Drosophila melanogaster CG3609 CG3609, isoform A [Q9VQB4]

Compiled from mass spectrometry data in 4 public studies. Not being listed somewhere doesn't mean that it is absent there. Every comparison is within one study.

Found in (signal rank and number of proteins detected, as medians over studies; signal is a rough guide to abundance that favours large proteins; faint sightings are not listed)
• whole body  no. 350 of 3100 (1 study)
• S2R+ cells  no. 720 of 4200 (1 study)
• midgut  no. 460 of 1400 (1 study)

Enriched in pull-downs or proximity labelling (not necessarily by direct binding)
• ER BirA*G3-ER vs cytosolic V5-TurboID labeling, in NeutrAvidin pull-downs of biotinylated proteins from fat body of Drosophila melanogaster larvae 6 h after wing imaginal disc ablation: 2.3x (n=3)
• ER BirA*G3-ER vs cytosolic V5-TurboID labeling, in NeutrAvidin pull-downs of biotinylated proteins from fat body of Drosophila melanogaster larvae 0 h after wing imaginal disc ablation: 2.1x (n=3)